# At5g38640 – Translation initiation factor eIF2B subunit delta, Arabidopsis thaliana

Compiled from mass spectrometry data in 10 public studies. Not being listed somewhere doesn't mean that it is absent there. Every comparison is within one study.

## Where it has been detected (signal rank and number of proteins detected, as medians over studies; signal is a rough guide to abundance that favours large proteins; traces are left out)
  leaf [rank 1600 of 4300 (1 study)]
  cell suspension culture [rank 1800 of 4800 (1 study)]
  seedling [rank 2000 of 6000 (4 studies, 690 to 3400)]
  shoot [rank 3000 of 6100 (2 studies, 2800 to 3300)]
  root [rank 3400 of 7300 (2 studies, 2900 to 3800)]

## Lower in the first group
  carbon starvation vs control with carbon, in Arabidopsis thaliana Col-0 plants: quantified only in control (n=4)
  nitrogen starvation vs control with nitrogen, in Arabidopsis thaliana Col-0 plants: 1.9-fold (n=4)
  carbon starvation vs control with carbon, in atg5 knockout, in Arabidopsis thaliana plants: quantified only in atg5 control (n=4)
  nitrogen starvation vs control with nitrogen, in atg5 knockout, in Arabidopsis thaliana plants: 5.3-fold (n=4); this study has 3 more such comparisons

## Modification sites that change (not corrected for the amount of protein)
  S212 phosphorylation (AT5G38640): phosphate vs phosphate-starved, in Arabidopsis thaliana suspension cell cultures: 11-fold higher (n=4)
  S212 phosphorylation (AT5G38640): phosphite vs phosphate-starved, in Arabidopsis thaliana suspension cell cultures: 4.1-fold higher (n=3)
  S220 phosphorylation (AT5G38640): phosphate vs phosphate-starved, in Arabidopsis thaliana suspension cell cultures: 11-fold higher (n=4)
  S220 phosphorylation (AT5G38640): phosphite vs phosphate-starved, in Arabidopsis thaliana suspension cell cultures: 6.4-fold higher (n=3)
  S69 phosphorylation (AT5G38640): phosphate vs phosphate-starved, in Arabidopsis thaliana suspension cell cultures: 3.8-fold higher (n=4)
  S70 phosphorylation (AT5G38640): phosphate vs phosphate-starved, in Arabidopsis thaliana suspension cell cultures: 7.2-fold higher (n=4)